# NCU06333 Translocation protein SEC62 in Neurospora crassa [Q7SA98]

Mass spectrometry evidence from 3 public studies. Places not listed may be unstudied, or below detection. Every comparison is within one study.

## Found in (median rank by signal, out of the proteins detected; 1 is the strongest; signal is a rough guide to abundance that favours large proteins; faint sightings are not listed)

cultured cells [no. 1500 of 3200 (2 studies, 1400 to 1600)]
mycelium [no. 1800 of 3600 (1 study)]
conidia [no. 1800 of 3600 (1 study)]